== Rps17 (Small ribosomal subunit protein eS17) in Mus musculus (entries 1 to 276 of 552) ==

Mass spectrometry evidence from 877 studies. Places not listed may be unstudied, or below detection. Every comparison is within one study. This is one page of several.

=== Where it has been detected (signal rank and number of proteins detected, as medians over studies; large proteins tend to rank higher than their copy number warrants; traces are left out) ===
- pancreatic cancer organoids | no. 13 of 5100 (1 study)
- hematopoietic progenitor cells | no. 58 of 6600 (1 study)
- lung adenocarcinoma cells | no. 88 of 5500 (1 study)
- cultured microglia | no. 110 of 7000 (1 study)
- small cell lung cancer cells | no. 120 of 5700 (1 study)
- granulosa cells | no. 95 of 3200 (1 study)
- blood progenitor cells | no. 160 of 8300 (1 study)
- forepaw | no. 100 of 3500 (1 study)
- GT1-7 cells | no. 110 of 3700 (1 study)
- bone marrow inflammatory monocytes | no. 150 of 6700 (1 study)
- Pfa1 cells | no. 120 of 4100 (1 study)
- primary myoblasts | no. 140 of 5000 (2 studies, 59 to 230)
- pluripotent stem cells | no. 170 of 7000 (1 study)
- CGR8 cells | no. 170 of 6000 (1 study)
- MutuDC cells | no. 180 of 6400 (1 study)
- CD8+ T cells | no. 190 of 6500 (15 studies, middle half 120 to 420)
- cancer-associated fibroblasts | no. 180 of 5500 (1 study)
- embryonic stem cells | no. 170 of 4900 (26 studies, middle half 110 to 260)
- anterior presomitic mesoderm | no. 210 of 7500 (1 study)
- KP-1 cells | no. 150 of 3600 (1 study)
- preCFU-E bone marrow progenitors | no. 170 of 4400 (1 study)
- pancreatic cancer cells | no. 210 of 7100 (1 study)
- LSK hematopoietic stem and progenitor cells | no. 100 of 1500 (1 study)
- intestinal crypt (Paneth cell-enriched) | no. 81 of 1000 (1 study)
- immortalized bone marrow-derived macrophages | no. 170 of 4400 (5 studies, 130 to 330)
- peritoneal macrophages | no. 220 of 6800 (1 study)
- CLU177 cells | no. 170 of 4100 (1 study)
- mast cells | no. 220 of 6600 (1 study)
- Hoxb8-derived macrophages | no. 190 of 5100 (2 studies, 79 to 310)
- mIMCD-3 cells | no. 190 of 5100 (2 studies, 140 to 240)
- retinal progenitor cells | no. 190 of 4700 (1 study)
- KPK cells | no. 160 of 3700 (1 study)
- cytotoxic T cells | no. 220 of 6600 (5 studies, 110 to 250)
- Renca cells | no. 84 of 920 (1 study)
- spinal cord neural stem cells | no. 200 of 5400 (1 study)
- muscle stem cells | no. 210 of 5900 (2 studies, 120 to 310)
- pre-B cells | no. 150 of 3000 (2 studies, 130 to 180)
- T-cell blasts | no. 180 of 4100 (1 study)
- T cells | no. 210 of 5100 (4 studies, 140 to 480)
- IMG microglial cells | no. 260 of 7700 (2 studies, 170 to 350)
- posterior presomitic mesoderm | no. 250 of 7400 (1 study)
- neural stem cells | no. 180 of 3600 (4 studies, 100 to 520)
- 3T3-L1 adipocytes | no. 160 of 3000 (1 study)
- BV-2 cells | no. 230 of 6000 (5 studies, 42 to 700)
- liver-recruited macrophages | no. 200 of 4600 (1 study)
- somites | no. 270 of 7500 (1 study)
- J774A.1 cells | no. 170 of 3200 (2 studies, 65 to 280)
- bone marrow monocytes | no. 200 of 4100 (1 study)
- BMA3.1A7 cells | no. 240 of 5500 (1 study)
- embryo head | no. 270 of 7400 (1 study)
- alveolar macrophages | no. 200 of 4000 (1 study)
- NIH-3T3 cells | no. 210 of 4100 (10 studies, middle half 170 to 290)
- immortalized macrophages | no. 200 of 3400 (2 studies, 140 to 260)
- small intestine | no. 280 of 6900 (1 study)
- γδT17 cells | no. 270 of 6100 (1 study)
- intestinal organoids | no. 230 of 4600 (3 studies, 220 to 290)
- prostate | no. 190 of 3100 (2 studies, 140 to 240)
- oocytes and preimplantation embryos | no. 180 of 2600 (1 study)
- induced regulatory T cells | no. 220 of 3800 (1 study)
- preMegE bone marrow progenitors | no. 230 of 4200 (1 study)
- gastruloids | no. 250 of 5000 (1 study)
- marginal zone B cells | no. 250 of 4900 (1 study)
- splenic marginal zone B cells | no. 250 of 4900 (1 study)
- fetal liver HSPCs | no. 230 of 3800 (1 study)
- Paneth cells (Mus musculus with Salmonella enterica) | no. 250 of 4600 (1 study)
- Paneth cells | no. 260 of 4600 (1 study)
- head | no. 290 of 5800 (1 study)
- Ba/F3 cells | no. 270 of 4900 (3 studies, 240 to 340)
- embryonic fibroblasts | no. 270 of 4800 (26 studies, middle half 190 to 370)
- CT26 cells | no. 180 of 2100 (1 study)
- spleen | no. 300 of 6100 (13 studies, middle half 210 to 530)
- Hoxb8 progenitor cells | no. 270 of 4800 (1 study)
- calvarial osteoblasts | no. 270 of 4800 (1 study)
- back skin | no. 240 of 3600 (1 study)
- pancreatic epithelial cells | no. 290 of 5400 (1 study)
- submandibular gland | no. 250 of 3900 (1 study)
- blastocyst | no. 260 of 4200 (5 studies, 140 to 1200)
- kidney medullary cells | no. 260 of 4200 (1 study)
- mammary tumor cells | no. 210 of 2800 (2 studies, 190 to 240)
- pancreas | no. 220 of 2700 (5 studies, 130 to 370)
- tenocytes | no. 330 of 6200 (1 study)
- neuroblastoma tumor | no. 380 of 8200 (2 studies, 240 to 530)
- lens | no. 230 of 3100 (2 studies, 130 to 340)
- ear dermis | no. 190 of 2000 (1 study)
- pancreatic islets | no. 320 of 5500 (7 studies, 190 to 840)
- Pfa1 embryonic fibroblasts | no. 190 of 1900 (1 study)
- activated T cells | no. 210 of 2300 (1 study)
- bone marrow pro/pre-B cells | no. 280 of 4200 (1 study)
- Neuro-2a cells | no. 320 of 5200 (4 studies, 270 to 380)
- lineage-negative bone marrow cells | no. 280 of 4000 (1 study)
- C2C12 myoblasts | no. 180 of 1700 (1 study)
- osteoclasts | no. 260 of 3400 (1 study)
- RIL-175 cells | no. 200 of 1900 (1 study)
- AML12 cells | no. 290 of 4100 (3 studies, 190 to 630)
- activated B cells | no. 400 of 7800 (2 studies, 130 to 660)
- LM3 cells | no. 340 of 5800 (1 study)
- sublingual gland | no. 280 of 3900 (1 study)
- RAW264.7 cells (Mus musculus with Streptococcus suis) | no. 250 of 2800 (1 study)
- back skin dermis | no. 200 of 1900 (1 study)
- colon (Mus musculus with Citrobacter rodentium) | no. 320 of 4700 (1 study)
- RAW264.7 cells | no. 340 of 5100 (4 studies, 240 to 400)
- MEF cells | no. 340 of 5100 (1 study)
- fibroblasts | no. 380 of 6400 (2 studies, 290 to 470)
- iKras PDAC cells | no. 340 of 5100 (1 study)
- splenic red pulp macrophages | no. 390 of 6400 (1 study)
- intestinal crypts | no. 300 of 3800 (2 studies, 120 to 480)
- Y1 cells | no. 280 of 3400 (1 study)
- thymus | no. 440 of 7800 (3 studies, 140 to 1200)
- stomach | no. 440 of 7700 (3 studies, 310 to 1500)
- bone marrow-derived dendritic cells | no. 270 of 2900 (2 studies, 160 to 370)
- gonadal white adipocytes | no. 450 of 7600 (1 study)
- preosteoclasts | no. 380 of 5600 (1 study)
- Hepa 1-6 cells | no. 410 of 6100 (2 studies, 150 to 670)
- distal colon | no. 400 of 6000 (1 study)
- B cells | no. 420 of 6000 (3 studies, 300 to 460)
- pericytes | no. 380 of 5000 (1 study)
- proximal colon | no. 420 of 5900 (1 study)
- CD4+ T cells | no. 430 of 6100 (9 studies, middle half 260 to 490)
- primary neurons | no. 530 of 9200 (1 study)
- cortical GFP-negative cells | no. 350 of 3900 (2 studies, 200 to 500)
- cortical projection neurons | no. 210 of 1400 (1 study)
- J774A.1 cells (Mus musculus with Mycobacterium smegmatis) | no. 120 of 430 (1 study)
- Hoxb8-FL cells | no. 290 of 2600 (1 study)
- C2C12 cells | no. 440 of 6100 (2 studies, 310 to 580)
- spinal cord macrophages | no. 520 of 8400 (1 study)
- MPC3 cells | no. 290 of 2500 (1 study)
- cardiac outflow tract | no. 460 of 6200 (1 study)
- bone marrow-derived dendritic cells (Mus musculus with Murine coronavirus) | no. 300 of 2600 (1 study)
- bEnd.3 cells | no. 450 of 5300 (2 studies, 360 to 530)
- ML-1 cells | no. 510 of 7000 (1 study)
- lacrimal gland | no. 240 of 1500 (1 study)
- AML cells | no. 460 of 5600 (1 study)
- E0771 cells | no. 480 of 6000 (1 study)
- hippocampal CA pyramidal cell layer | no. 380 of 3800 (1 study)
- cortical neurons (Mus musculus with West Nile virus) | no. 440 of 4800 (1 study)
- kidney glomerulus | no. 590 of 8800 (1 study)
- dentate gyrus granule cell layer | no. 390 of 3700 (1 study)
- macrophages | no. 480 of 5500 (2 studies, 410 to 540)
- colon epithelium (Mus musculus with Citrobacter rodentium) | no. 520 of 6300 (1 study)
- tail tendon | no. 310 of 2300 (1 study)
- liver sinusoidal endothelial cells | no. 530 of 6500 (1 study)
- bone marrow | no. 340 of 2600 (5 studies, 260 to 410)
- blood basophils | no. 400 of 3700 (1 study)
- neural retina | no. 530 of 6200 (2 studies, 450 to 600)
- leukemia stem cells | no. 520 of 6100 (2 studies, 240 to 800)
- spermatocytes | no. 560 of 7000 (1 study)
- intestinal epithelial cells | no. 580 of 7300 (1 study)
- cecum | no. 450 of 4200 (1 study)
- spleen B cells | no. 530 of 5900 (2 studies, 490 to 570)
- dorsal root ganglion | no. 620 of 7900 (3 studies, 560 to 860)
- cortical neurons | no. 500 of 4900 (9 studies, middle half 390 to 720)
- naive CD8+ T cells | no. 490 of 4700 (2 studies, 140 to 850)
- lung fibroblasts | no. 630 of 7100 (1 study)
- skin fibroblasts | no. 550 of 5400 (1 study)
- colon | no. 440 of 3300 (12 studies, middle half 310 to 820)
- bone marrow-derived macrophages (Mus musculus with Mycobacterium avium) | no. 360 of 2100 (1 study)
- naive CD4+ T cells | no. 430 of 3100 (3 studies, 350 to 2000)
- embryo | no. 580 of 5400 (2 studies, 160 to 1000)
- peritoneal exudate cells | no. 540 of 4700 (1 study)
- cortical cultures | no. 410 of 2700 (2 studies, 220 to 590)
- somatosensory cortex | no. 130 of 250 (1 study)
- testis | no. 620 of 5500 (8 studies, middle half 530 to 1000)
- intestine | no. 640 of 6000 (4 studies, 330 to 1100)
- round spermatids | no. 660 of 6100 (2 studies, 580 to 740)
- lung tumor | no. 600 of 5000 (2 studies, 360 to 850)
- EpH4 cells | no. 360 of 1800 (1 study)
- natural killer cells | no. 580 of 4600 (2 studies, 120 to 1000)
- pulmonary artery smooth muscle cells | no. 410 of 2200 (1 study)
- intestinal juice | no. 160 of 360 (1 study)
- monocytic MDSCs | no. 380 of 1900 (1 study)
- NCU10K cells | no. 520 of 3600 (1 study)
- glomerular endothelial cells | no. 550 of 4000 (1 study)
- skin | no. 450 of 2600 (4 studies, 290 to 570)
- liver | no. 590 of 4500 (97 studies, middle half 460 to 880)
- bone marrow-derived macrophages | no. 530 of 3600 (13 studies, middle half 350 to 680)
- renal proximal tubule cells | no. 410 of 2000 (1 study)
- hippocampal graft (Homo sapiens with Mus musculus) | no. 790 of 7600 (1 study)
- neural progenitor cells | no. 440 of 2400 (3 studies, 240 to 530)
- cecal submucosal edema | no. 410 of 2100 (1 study)
- spermatogonia | no. 710 of 5900 (2 studies, 560 to 860)
- cortical cultures (Mus musculus with Human alphaherpesvirus 1) | no. 590 of 4100 (1 study)
- cardiac endothelial cells | no. 430 of 2100 (1 study)
- reticulocytes | no. 430 of 2000 (1 study)
- glomeruli | no. 950 of 9700 (1 study)
- Purkinje cells | no. 490 of 2600 (1 study)
- embryonic cerebral cortex | no. 760 of 6200 (2 studies, 160 to 1400)
- podocytes | no. 730 of 5500 (2 studies, 620 to 850)
- C2C12 myotubes | no. 620 of 3800 (3 studies, 200 to 630)
- forearm bone | no. 800 of 6400 (1 study)
- ovary | no. 840 of 6900 (2 studies, 710 to 960)
- muscle satellite cells | no. 530 of 2700 (1 study)
- B16-F10 cells | no. 880 of 7400 (1 study)
- microglia | no. 770 of 5600 (10 studies, middle half 470 to 1500)
- jejunum | no. 700 of 4500 (4 studies, 380 to 730)
- lung | no. 740 of 5000 (21 studies, middle half 420 to 890)
- mesangial cells | no. 620 of 3500 (1 study)
- reprogrammed hepatocytes | no. 650 of 3800 (1 study)
- activated splenocytes | no. 760 of 5000 (1 study)
- small intestine epithelium | no. 690 of 4200 (2 studies, 420 to 970)
- blood myeloid cells | no. 830 of 6000 (1 study)
- colon secretory progenitor cells | no. 360 of 1100 (1 study)
- intestinal villus | no. 340 of 1000 (1 study)
- gastric epithelial cells | no. 710 of 4400 (1 study)
- lymph node T cells | no. 900 of 7000 (1 study)
- colon crypt stem cells | no. 430 of 1600 (1 study)
- left ventricle | no. 750 of 4700 (6 studies, 570 to 1800)
- thoracic aorta | no. 730 of 4400 (2 studies, 510 to 950)
- ileum (Mus musculus with Schistosoma mansoni) | no. 360 of 1100 (1 study)
- glomerulus | no. 720 of 4200 (5 studies, 49 to 1500)
- left atrium | no. 810 of 5300 (2 studies, 780 to 840)
- diaphragm | no. 880 of 6100 (1 study)
- colon absorptive progenitor cells | no. 460 of 1600 (1 study)
- pelvis | no. 880 of 6100 (1 study)
- paw skin | no. 950 of 6900 (2 studies, 910 to 980)
- ileum | no. 460 of 1600 (3 studies, 300 to 560)
- Hoxb8-derived neutrophils | no. 720 of 3900 (1 study)
- MC3T3 cells | no. 260 of 480 (1 study)
- heart infarct border zone | no. 630 of 2900 (1 study)
- primary hepatocytes | no. 830 of 4900 (2 studies, 770 to 890)
- PMJ2-R cells | no. 230 of 370 (1 study)
- hippocampal slice culture | no. 510 of 1800 (1 study)
- MH22a cells | no. 960 of 6300 (1 study)
- right ventricle | no. 840 of 4800 (4 studies, 600 to 1800)
- brain endothelial cells | no. 740 of 3700 (6 studies, 500 to 1200)
- femur | no. 740 of 3700 (2 studies, 640 to 840)
- motor cortex | no. 550 of 2100 (1 study)
- morula | no. 610 of 2400 (4 studies, 310 to 1800)
- cardiomyocytes | no. 920 of 5500 (3 studies, 490 to 1100)
- right atrium | no. 920 of 5500 (2 studies, 910 to 940)
- adipose tissue | no. 1000 of 6500 (1 study)
- peritoneal mast cells | no. 860 of 4700 (1 study)
- lung tumor-derived cells | no. 540 of 1800 (1 study)
- kidney | no. 880 of 4800 (26 studies, middle half 640 to 1100)
- MIN6 cells | no. 950 of 5600 (2 studies, 140 to 1800)
- colon epithelial cells | no. 870 of 4700 (5 studies, 220 to 950)
- hepatocytes | no. 930 of 5300 (4 studies, 610 to 1200)
- kidney (Mus musculus with Mouse kidney parvovirus) | no. 590 of 2100 (1 study)
- spinal cord stem cell cultures | no. 920 of 4900 (1 study)
- aortic root | no. 650 of 2400 (1 study)
- skeletal muscle | no. 770 of 3500 (14 studies, middle half 470 to 900)
- 8-cell embryo | no. 650 of 2400 (3 studies, 500 to 1300)
- hematopoietic stem cells | no. 520 of 1500 (3 studies, 260 to 690)
- lens fiber cells | no. 640 of 2300 (1 study)
- splenic CD4+ T cells | no. 550 of 1700 (1 study)
- oocytes | no. 620 of 2000 (7 studies, 450 to 990)
- lymph node fibroblastic reticular cells | no. 710 of 2800 (1 study)
- cultured hippocampal neurons | no. 920 of 4400 (1 study)
- spinal cord | no. 790 of 3300 (6 studies, 360 to 2200)
- epididymal white adipose tissue | no. 960 of 4800 (5 studies, 300 to 1600)
- tibialis anterior muscle | no. 620 of 2000 (3 studies, 510 to 640)
- hypothalamus | no. 1100 of 6000 (7 studies, 970 to 2000)
- neocortex | no. 1000 of 5100 (1 study)
- hippocampal neurons | no. 1200 of 7300 (2 studies, 250 to 2200)
- cochlea | no. 510 of 1300 (1 study)
- calvaria | no. 970 of 4600 (1 study)
- skeletal muscle fibers | no. 590 of 1700 (2 studies, 460 to 720)
- brainstem | no. 1000 of 5000 (2 studies, 520 to 1500)
- triceps brachii muscle | no. 650 of 2000 (1 study)
- colonic mucus | no. 580 of 1500 (1 study)
- peripheral nerve | no. 800 of 2900 (1 study)
- cerebellum | no. 900 of 3600 (9 studies, middle half 770 to 1300)
- liver endothelial cells | no. 960 of 4100 (1 study)
- brown adipose tissue | no. 930 of 3800 (12 studies, middle half 850 to 1100)
- heart | no. 920 of 3600 (33 studies, middle half 630 to 1200)
- cortico-hippocampal neurons | no. 940 of 3800 (1 study)
- 1-cell embryo | no. 690 of 2000 (2 studies, 640 to 740)
- middle cerebral artery | no. 510 of 1100 (1 study)
- bone marrow neutrophils | no. 990 of 4000 (3 studies, 700 to 1500)
- sciatic nerve | no. 1200 of 5500 (6 studies, 610 to 1700)
- alveolar type 2 cells | no. 960 of 3700 (1 study)
- muscle | no. 930 of 3500 (2 studies, 650 to 1200)
- sperm | no. 1000 of 4200 (3 studies, 800 to 1500)
- B16 cells | no. 1200 of 5600 (1 study)
- suprachiasmatic nucleus | no. 620 of 1500 (1 study)
- ventral tegmental area | no. 920 of 3200 (1 study)
- Th2 cells | no. 1400 of 7200 (2 studies, 280 to 2500)